# UFM1 (ubiquitin-fold modifier 1) in Equus caballus [ENSECAP00000012297]

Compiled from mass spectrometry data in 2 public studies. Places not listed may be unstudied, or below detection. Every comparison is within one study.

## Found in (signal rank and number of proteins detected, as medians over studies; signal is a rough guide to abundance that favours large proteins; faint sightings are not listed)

* superficial digital flexor tendon: no. 1600 of 4600 (1 study)
* left atrium: no. 2100 of 4500 (1 study)
* deep digital flexor tendon: no. 2000 of 3900 (1 study)
* right atrium: no. 2300 of 4800 (1 study)
* left ventricle: no. 2300 of 4500 (1 study)
* right ventricle: no. 2300 of 4600 (1 study)
* common digital extensor tendon: no. 2200 of 3800 (1 study)